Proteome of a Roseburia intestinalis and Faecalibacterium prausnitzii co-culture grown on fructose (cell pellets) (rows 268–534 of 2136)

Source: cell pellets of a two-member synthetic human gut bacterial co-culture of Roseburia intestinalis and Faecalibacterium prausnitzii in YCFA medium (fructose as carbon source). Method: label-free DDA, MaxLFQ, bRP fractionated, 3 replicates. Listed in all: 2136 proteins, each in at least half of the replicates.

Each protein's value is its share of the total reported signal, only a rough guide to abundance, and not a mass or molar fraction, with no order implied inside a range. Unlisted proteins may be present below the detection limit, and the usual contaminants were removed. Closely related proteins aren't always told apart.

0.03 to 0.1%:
* CS5B02G481100.1
* peptidyl-prolyl cis-trans isomerase, cyclophilin-type (EET58655.1) from Marvinbryantia formatexigens
* chaperone protein DnaK (EET60192.1) from Marvinbryantia formatexigens
* 50S ribosomal protein L32 (WP_005920250.1)
* 50S ribosomal protein L33 (WP_005920501.1)
* hypothetical protein (WP_005922674.1) from Faecalibacterium prausnitzii
* 50S ribosomal protein L27 (WP_005923362.1)
* 50S ribosomal protein L31 (WP_005926533.1)
* dipeptide epimerase (WP_005928513.1) from Faecalibacterium prausnitzii
* 50S ribosomal protein L11 methyltransferase (WP_005928706.1) from Faecalibacterium prausnitzii
* thioesterase family protein (WP_005928748.1) from Faecalibacterium prausnitzii
* MBL fold metallo-hydrolase (WP_005928799.1) from Faecalibacterium prausnitzii
* glycoside hydrolase family 2 protein (WP_005928825.1) from Faecalibacterium prausnitzii
* glycoside hydrolase family 3 protein (WP_005928846.1) from Faecalibacterium prausnitzii
* argininosuccinate synthase (WP_005928879.1) from Faecalibacterium prausnitzii
* M18 family aminopeptidase (WP_005929208.1) from Faecalibacterium prausnitzii
* HU family DNA-binding protein (WP_005929264.1) from Faecalibacterium prausnitzii
* glutamine-hydrolyzing carbamoyl-phosphate synthase small subunit (WP_005929268.1) from Faecalibacterium prausnitzii
* orotidine-5'-phosphate decarboxylase (WP_005929276.1) from Faecalibacterium prausnitzii
* Sapep family Mn(2+)-dependent dipeptidase (WP_005929284.1) from Faecalibacterium prausnitzii
* deoxyribose-phosphate aldolase (WP_005929296.1) from Faecalibacterium prausnitzii
* 6-phospho-beta-glucosidase (WP_005929477.1) from Faecalibacterium prausnitzii
* hypothetical protein (WP_005929718.1) from Faecalibacterium prausnitzii
* phosphoglucosamine mutase (WP_005930023.1) from Faecalibacterium prausnitzii
* UDP-N-acetylglucosamine diphosphorylase (WP_005930161.1) from Faecalibacterium prausnitzii
* phosphoenolpyruvate--protein phosphotransferase (WP_005930190.1) from Faecalibacterium prausnitzii
* F0F1 ATP synthase subunit alpha (WP_005930269.1) from Faecalibacterium prausnitzii
* ATP synthase F0 subunit C (WP_005930278.1)
* 1,4-alpha-glucan branching protein GlgB (WP_005930305.1) from Faecalibacterium prausnitzii
* NADPH-dependent glutamate synthase (WP_005930383.1) from Faecalibacterium prausnitzii
* PTS transporter subunit EIIA (WP_005930392.1) from Faecalibacterium prausnitzii
* peptide chain release factor 2 (WP_005930411.1) from Faecalibacterium prausnitzii
* cytidine deaminase (WP_005931014.1) from Faecalibacterium prausnitzii
* pyruvate kinase (WP_005931050.1) from Faecalibacterium prausnitzii
* arginine--tRNA ligase (WP_005931205.1) from Faecalibacterium prausnitzii
* mannitol dehydrogenase family protein (WP_005931397.1) from Faecalibacterium prausnitzii
* mannonate dehydratase (WP_005931401.1) from Faecalibacterium prausnitzii
* 5-dehydro-4-deoxy-D-glucuronate isomerase (WP_005931438.1) from Faecalibacterium prausnitzii
* RidA family protein (WP_005931451.1) from Faecalibacterium prausnitzii
* tagaturonate reductase (WP_005931471.1) from Faecalibacterium prausnitzii
* ribose 5-phosphate isomerase B (WP_005931511.1) from Faecalibacterium prausnitzii
* toxic anion resistance protein (WP_005931526.1) from Faecalibacterium prausnitzii
* sugar ABC transporter ATP-binding protein (WP_005931574.1) from Faecalibacterium prausnitzii
* YbaB/EbfC family nucleoid-associated protein (WP_005931599.1) from Faecalibacterium prausnitzii
* hypoxanthine phosphoribosyltransferase (WP_005931845.1) from Faecalibacterium prausnitzii
* 50S ribosomal protein L9 (WP_005931857.1) from Faecalibacterium prausnitzii
* MOSC domain-containing protein (WP_005931895.1) from Faecalibacterium prausnitzii
* bifunctional 5,10-methylenetetrahydrofolate dehydrogenase/5,10-methenyltetrahydrofolate cyclohydrolase (WP_005931966.1) from Faecalibacterium prausnitzii
* phosphoribosylformylglycinamidine cyclo-ligase (WP_005932193.1) from Faecalibacterium prausnitzii
* phosphoribosylaminoimidazolecarboxamide formyltransferase (WP_005932199.1) from Faecalibacterium prausnitzii
* ABC transporter ATP-binding protein (WP_005932249.1) from Faecalibacterium prausnitzii
* ATP-binding cassette domain-containing protein (WP_005932252.1) from Faecalibacterium prausnitzii
* Tat pathway signal sequence (WP_005932253.1) from Faecalibacterium prausnitzii
* proline--tRNA ligase (WP_005932298.1) from Faecalibacterium prausnitzii
* methylglyoxal synthase (WP_005932368.1) from Faecalibacterium prausnitzii
* sporulation protein YtfJ (WP_005932665.1) from Faecalibacterium prausnitzii
* guanylate kinase (WP_005932687.1) from Faecalibacterium prausnitzii
* peptide deformylase (WP_005932693.1) from Faecalibacterium prausnitzii
* UDP-N-acetylmuramoyl-L-alanine--D-glutamate ligase (WP_005932707.1) from Faecalibacterium prausnitzii
* butyryl-CoA:acetate CoA-transferase (WP_005932736.1) from Faecalibacterium prausnitzii
* ribosome silencing factor (WP_005932891.1) from Faecalibacterium prausnitzii
* leucine--tRNA ligase (WP_005932892.1) from Faecalibacterium prausnitzii
* hypothetical protein (WP_005932905.1) from Faecalibacterium prausnitzii
* hypothetical protein (WP_005932907.1) from Faecalibacterium prausnitzii
* formate--tetrahydrofolate ligase (WP_005932908.1) from Faecalibacterium prausnitzii
* ribosome biogenesis GTPase Der (WP_005932951.1) from Faecalibacterium prausnitzii
* aminoglycoside phosphotransferase family protein (WP_005932955.1) from Faecalibacterium prausnitzii
* methionine--tRNA ligase (WP_005933006.1) from Faecalibacterium prausnitzii
* peptidase T (WP_005933076.1) from Faecalibacterium prausnitzii
* trigger factor (WP_005933098.1) from Faecalibacterium prausnitzii
* aminopeptidase (WP_005933122.1) from Faecalibacterium prausnitzii
* ribosome maturation factor RimP (WP_005933125.1) from Faecalibacterium prausnitzii
* adenine phosphoribosyltransferase (WP_005933386.1) from Faecalibacterium prausnitzii
* phospho-sugar mutase (WP_005933408.1) from Faecalibacterium prausnitzii
* Asp23/Gls24 family envelope stress response protein (WP_005933848.1) from Faecalibacterium prausnitzii
* flavodoxin-dependent (E)-4-hydroxy-3-methylbut-2-enyl-diphosphate synthase (WP_005933865.1) from Faecalibacterium prausnitzii
* NADP-specific glutamate dehydrogenase (WP_005933898.1) from Faecalibacterium prausnitzii
* tRNA guanosine(34) transglycosylase Tgt (WP_005934221.1) from Faecalibacterium prausnitzii
* preprotein translocase subunit YajC (WP_005934224.1) from Faecalibacterium prausnitzii
* rRNA maturation RNase YbeY (WP_005934255.1) from Faecalibacterium prausnitzii
* aminotransferase class I/II-fold pyridoxal phosphate-dependent enzyme (WP_005934338.1) from Faecalibacterium prausnitzii
* N-acetylneuraminate lyase (WP_005934429.1) from Faecalibacterium prausnitzii
* 6-phosphofructokinase (WP_005934476.1) from Faecalibacterium prausnitzii
* DUF1846 domain-containing protein (WP_005934483.1) from Faecalibacterium prausnitzii
* alpha/beta hydrolase (WP_005934513.1) from Faecalibacterium prausnitzii
* Fe-S cluster assembly scaffold protein NifU (WP_005934520.1) from Faecalibacterium prausnitzii
* iron-containing alcohol dehydrogenase (WP_005934526.1) from Faecalibacterium prausnitzii
* diguanylate cyclase (WP_005934653.1) from Faecalibacterium prausnitzii
* redox-regulated ATPase YchF (WP_005934703.1) from Faecalibacterium prausnitzii
* tryptophan--tRNA ligase (WP_005934814.1) from Faecalibacterium prausnitzii
* hypothetical protein (WP_005934828.1) from Faecalibacterium prausnitzii
* GTP-binding protein (WP_005934830.1) from Faecalibacterium prausnitzii
* sugar ABC transporter permease (WP_005934836.1) from Faecalibacterium prausnitzii
* ribonuclease Y (WP_005934875.1) from Faecalibacterium prausnitzii
* RidA family protein (WP_005934878.1) from Faecalibacterium prausnitzii
* type I methionyl aminopeptidase (WP_005934899.1) from Faecalibacterium prausnitzii
* pyruvate formate lyase-activating protein (WP_005934972.1) from Faecalibacterium prausnitzii
* hypothetical protein (WP_005935013.1) from Faecalibacterium prausnitzii
* RnfABCDGE type electron transport complex subunit A (WP_005935153.1) from Faecalibacterium prausnitzii
* bifunctional folylpolyglutamate synthase/dihydrofolate synthase (WP_005935201.1) from Faecalibacterium prausnitzii
* NCS2 family permease (WP_005935280.1) from Faecalibacterium prausnitzii
* acetyl-CoA carboxylase carboxyltransferase subunit beta (WP_005935297.1) from Faecalibacterium prausnitzii
* beta-ketoacyl-ACP synthase III (WP_005935301.1) from Faecalibacterium prausnitzii
* DUF561 domain-containing protein (WP_005935303.1) from Faecalibacterium prausnitzii
* lysine--tRNA ligase (WP_005935370.1) from Faecalibacterium prausnitzii
* TPM domain-containing protein (WP_005935438.1) from Faecalibacterium prausnitzii
* hypothetical protein (WP_005935445.1) from Faecalibacterium prausnitzii
* hypothetical protein (WP_005935452.1) from Faecalibacterium prausnitzii
* 50S ribosomal protein L35 (WP_005935556.1)
* hypothetical protein (WP_005935630.1) from Faecalibacterium prausnitzii
* glutamine--tRNA ligase/YqeY domain fusion protein (WP_005936441.1) from Faecalibacterium prausnitzii
* dTDP-4-dehydrorhamnose reductase (WP_005936494.1) from Faecalibacterium prausnitzii
* 6-phosphofructokinase (WP_005936506.1) from Faecalibacterium prausnitzii
* valine--tRNA ligase (WP_005936542.1) from Faecalibacterium prausnitzii
* translation initiation factor IF-1 (WP_005937979.1)
* glutamine synthetase (WP_006855226.1) from Roseburia intestinalis
* aminopeptidase (WP_006855233.1) from Roseburia intestinalis
* F0F1 ATP synthase subunit alpha (WP_006855266.1)
* acetyl-CoA carboxylase carboxyl transferase subunit (WP_006855297.1) from Roseburia intestinalis
* ACP S-malonyltransferase (WP_006855301.1) from Roseburia intestinalis
* serine--tRNA ligase (WP_006855678.1) from Roseburia intestinalis
* 50S ribosomal protein L11 (WP_006855728.1)
* chemotaxis protein CheV (WP_006855761.1) from Roseburia intestinalis
* MBL fold metallo-hydrolase (WP_006855803.1) from Roseburia intestinalis
* dihydroorotate dehydrogenase (WP_006855808.1) from Roseburia intestinalis
* LCP family protein (WP_006855877.1) from Roseburia intestinalis
* transcriptional regulator (WP_006855887.1) from Roseburia intestinalis
* GDP-mannose 4,6-dehydratase (WP_006855891.1) from Roseburia intestinalis
* DJ-1/PfpI family protein (WP_006855917.1) from Roseburia intestinalis
* methyl-accepting chemotaxis protein (WP_006855945.1) from Roseburia intestinalis
* DAK2 domain-containing protein (WP_006856030.1) from Roseburia intestinalis
* hypothetical protein (WP_006856140.1) from Roseburia intestinalis
* methylglyoxal synthase (WP_006856155.1) from Roseburia intestinalis
* NADPH-dependent glutamate synthase (WP_006856172.1) from Roseburia intestinalis
* methyl-accepting chemotaxis protein (WP_006856187.1)
* hypothetical protein (WP_006856272.1) from Roseburia intestinalis
* ribose-phosphate pyrophosphokinase (WP_006856273.1) from Roseburia intestinalis
* glucose-1-phosphate adenylyltransferase subunit GlgD (WP_006856279.1)
* septation protein SpoVG (WP_006856280.1) from Roseburia intestinalis
* phospho-sugar mutase (WP_006856308.1) from Roseburia intestinalis
* 50S ribosomal protein L13 (WP_006856367.1) from Roseburia intestinalis
* fibronectin type III domain protein (WP_006856382.1) from Roseburia intestinalis
* single-stranded DNA-binding protein (WP_006856616.1)
* glycoside hydrolase family 32 protein (WP_006856626.1) from Roseburia intestinalis
* preprotein translocase subunit SecA (WP_006856709.1) from Roseburia intestinalis
* ROK family glucokinase (WP_006856887.1) from Roseburia intestinalis
* YbjQ family protein (WP_006856956.1) from Roseburia intestinalis
* IMP dehydrogenase (WP_006856976.1) from Roseburia intestinalis
* glycine--tRNA ligase (WP_006857002.1) from Roseburia intestinalis
* DUF1667 domain-containing protein (WP_006857089.1)
* FAD-dependent oxidoreductase (WP_006857090.1) from Roseburia intestinalis
* NAD(P)/FAD-dependent oxidoreductase (WP_006857091.1) from Roseburia intestinalis
* cysteine synthase A (WP_006857199.1) from Roseburia intestinalis
* butyryl-CoA:acetate CoA-transferase (WP_006857316.1) from Roseburia intestinalis
* cobalt chelatase (WP_006857392.1) from Roseburia intestinalis
* methyl-accepting chemotaxis protein (WP_006857452.1) from Roseburia intestinalis
* chemotaxis protein CheW (WP_006857472.1)
* hypothetical protein (WP_006857616.1) from Roseburia intestinalis
* Asp23/Gls24 family envelope stress response protein (WP_006857647.1)
* septum site-determining protein MinD (WP_006857668.1) from Roseburia intestinalis
* amino acid ABC transporter ATP-binding protein (WP_006857765.1) from Roseburia intestinalis
* F0F1 ATP synthase subunit beta (WP_006857771.1)
* translation initiation factor IF-1 (WP_006857846.1)
* adenylate kinase (WP_006857849.1) from Roseburia intestinalis
* 50S ribosomal protein L30 (WP_006857852.1)
* 50S ribosomal protein L24 (WP_006857858.1)
* 50S ribosomal protein L14 (WP_006857859.1)
* 50S ribosomal protein L16 (WP_006857862.1)
* 30S ribosomal protein S3 (WP_006857863.1) from Roseburia intestinalis
* 50S ribosomal protein L22 (WP_006857864.1)
* lactonase family protein (WP_006857916.1) from Roseburia intestinalis
* RnfABCDGE type electron transport complex subunit B (WP_006858033.1) from Roseburia intestinalis
* electron transport complex subunit E (WP_006858035.1) from Roseburia intestinalis
* RnfABCDGE type electron transport complex subunit G (WP_006858036.1)
* oxaloacetate decarboxylase subunit alpha (WP_006858046.1) from Roseburia intestinalis
* translation initiation factor IF-2 (WP_006858060.1) from Roseburia intestinalis
* fructose-6-phosphate aldolase (WP_006858099.1) from Roseburia intestinalis
* 2,3-bisphosphoglycerate-independent phosphoglycerate mutase (WP_006858103.1) from Roseburia intestinalis
* DUF4867 family protein (WP_006858125.1) from Roseburia intestinalis
* phosphoribosylaminoimidazolesuccinocarboxamide synthase (WP_006858153.1) from Roseburia intestinalis
* phosphoribosylformylglycinamidine synthase (WP_006858156.1) from Roseburia intestinalis
* Hsp20/alpha crystallin family protein (WP_006858190.1)
* branched-chain amino acid aminotransferase (WP_006858225.1) from Roseburia intestinalis
* glycosyl hydrolase (WP_006858283.1) from Roseburia intestinalis
* argininosuccinate synthase (WP_006858406.1) from Roseburia intestinalis
* 50S ribosomal protein L19 (WP_006858535.1)
* elongation factor P (WP_006858652.1) from Roseburia intestinalis
* transketolase family protein (WP_006858687.1) from Roseburia intestinalis
* transketolase (WP_006858688.1) from Roseburia intestinalis
* aspartate-semialdehyde dehydrogenase (WP_006858738.1) from Roseburia intestinalis
* putative alpha amylase, catalytic domain protein (WP_006858836.1) from Roseburia intestinalis
* methyl-accepting chemotaxis protein (WP_006858926.1) from Roseburia intestinalis
* 50S ribosomal protein L20 (WP_006858929.1)
* chemotaxis protein CheW (WP_006858947.1) from Roseburia intestinalis
* thioredoxin (WP_006858960.1)
* ABC transporter permease subunit (WP_006858971.1) from Roseburia intestinalis
* DNA-directed RNA polymerase subunit beta' (WP_006859048.1) from Roseburia intestinalis
* DNA-directed RNA polymerase subunit beta (WP_006859049.1) from Roseburia intestinalis
* 30S ribosomal protein S7 (WP_006859056.1) from Roseburia intestinalis
* substrate-binding domain-containing protein (WP_006859059.1) from Roseburia intestinalis
* glutamine--tRNA ligase/YqeY domain fusion protein (WP_006859127.1) from Roseburia intestinalis
* glycoside hydrolase family 43 protein (WP_006859607.1)
* carbamate kinase (WP_015520028.1) from Roseburia intestinalis
* preprotein translocase subunit YajC (WP_015520178.1)
* rod shape-determining protein (WP_015521979.1) from Roseburia intestinalis
* hypothetical protein (WP_015559362.1) from Roseburia intestinalis
* hypothetical protein (WP_015560359.1) from Roseburia intestinalis
* polyribonucleotide nucleotidyltransferase (WP_015560481.1) from Roseburia intestinalis
* YebC/PmpR family DNA-binding transcriptional regulator (WP_015560524.1) from Roseburia intestinalis
* elongation factor G (WP_022113009.1) from Roseburia intestinalis
* RnfABCDGE type electron transport complex subunit D (WP_022113026.1) from Roseburia intestinalis
* transcription termination/antitermination protein NusA (WP_022113042.1) from Roseburia intestinalis
* methionine adenosyltransferase (WP_022113335.1) from Roseburia intestinalis
* transketolase (WP_035393178.1) from Faecalibacterium prausnitzii
* twin-arginine translocation signal domain-containing protein (WP_035393344.1) from Faecalibacterium prausnitzii
* flavodoxin family protein (WP_035393384.1) from Faecalibacterium prausnitzii
* PTS glucose transporter subunit IIA (WP_035393390.1) from Faecalibacterium prausnitzii
* thioredoxin, partial (WP_035393488.1) from Faecalibacterium prausnitzii
* UTP--glucose-1-phosphate uridylyltransferase (WP_035393570.1) from Faecalibacterium prausnitzii
* FprA family A-type flavoprotein (WP_035393660.1) from Faecalibacterium prausnitzii
* hypothetical protein (WP_035393983.1) from Faecalibacterium prausnitzii
* inosine monophosphate cyclohydrolase (WP_035393990.1) from Faecalibacterium prausnitzii
* radical SAM protein (WP_035394052.1) from Faecalibacterium prausnitzii
* twin-arginine translocation signal domain-containing protein (WP_035394155.1) from Faecalibacterium prausnitzii
* SPFH/Band 7/PHB domain protein (WP_035394198.1) from Faecalibacterium prausnitzii
* aspartate carbamoyltransferase (WP_035394477.1) from Faecalibacterium prausnitzii
* TIGR03905 family TSCPD domain-containing protein (WP_035394508.1) from Faecalibacterium prausnitzii
* glutamate--tRNA ligase (WP_035394610.1) from Faecalibacterium prausnitzii
* NTP transferase domain-containing protein (WP_035394642.1) from Faecalibacterium prausnitzii
* ROK family glucokinase (WP_035394699.1) from Faecalibacterium prausnitzii
* histidine--tRNA ligase (WP_035394769.1) from Faecalibacterium prausnitzii
* acyl--CoA ligase (WP_035394787.1) from Faecalibacterium prausnitzii
* hypothetical protein (WP_035394861.1) from Faecalibacterium prausnitzii
* twin-arginine translocation signal domain-containing protein (WP_035394877.1) from Faecalibacterium prausnitzii
* M3 family oligoendopeptidase (WP_035394885.1) from Faecalibacterium prausnitzii
* malate dehydrogenase (WP_035395064.1) from Faecalibacterium prausnitzii
* ATP-dependent chaperone ClpB (WP_035395067.1) from Faecalibacterium prausnitzii
* C69 family dipeptidase (WP_035395069.1) from Faecalibacterium prausnitzii
* beta-ketoacyl-ACP synthase II (WP_044998444.1) from Roseburia intestinalis
* hydratase (WP_044998450.1) from Roseburia intestinalis
* 4-alpha-glucanotransferase (WP_044998687.1) from Roseburia intestinalis
* dTDP-glucose 4,6-dehydratase (WP_044998866.1) from Roseburia intestinalis
* NADP-dependent malic enzyme (WP_044998978.1) from Roseburia intestinalis
* carbon starvation protein A (WP_044999151.1) from Roseburia intestinalis
* diaminopimelate epimerase (WP_044999254.1) from Roseburia intestinalis
* recombinase RecA (WP_082210798.1) from Faecalibacterium prausnitzii
* PFL family protein (WP_082210803.1) from Faecalibacterium prausnitzii
* glycogen/starch/alpha-glucan phosphorylase (WP_082241340.1) from Roseburia intestinalis
* glucose-1-phosphate adenylyltransferase (WP_082241348.1) from Roseburia intestinalis
* tyrosine--tRNA ligase (WP_097771118.1) from Faecalibacterium prausnitzii
* 6-phosphofructokinase (WP_097771144.1) from Faecalibacterium prausnitzii
* glutamine synthetase type III (WP_097771886.1) from Faecalibacterium prausnitzii
* translational GTPase TypA (WP_097771893.1) from Faecalibacterium prausnitzii
* 30S ribosome-binding factor RbfA (WP_097772525.1) from Faecalibacterium prausnitzii
* glycine--tRNA ligase (WP_097772530.1) from Faecalibacterium prausnitzii
* nucleotide exchange factor GrpE (WP_097773188.1) from Faecalibacterium prausnitzii
* 2-C-methyl-D-erythritol 2,4-cyclodiphosphate synthase (WP_097786443.1) from Faecalibacterium prausnitzii
* ATP-dependent Clp endopeptidase proteolytic subunit ClpP (WP_098922298.1) from Faecalibacterium prausnitzii
* DivIVA domain-containing protein (WP_099357179.1) from Faecalibacterium prausnitzii
* KH domain-containing protein (WP_099357267.1) from Faecalibacterium prausnitzii
* FMN-binding protein (WP_099357311.1) from Faecalibacterium prausnitzii
* SDR family oxidoreductase (WP_099357345.1) from Faecalibacterium prausnitzii
* GTP-binding protein (WP_118772939.1) from Roseburia intestinalis
* carbohydrate ABC transporter substrate-binding protein (WP_134523057.1) from Roseburia intestinalis
* alanine--tRNA ligase (WP_134523226.1) from Roseburia intestinalis
* phosphoribosylformylglycinamidine synthase (WP_147585100.1) from Faecalibacterium prausnitzii
* extracellular solute-binding protein (WP_157747387.1) from Faecalibacterium prausnitzii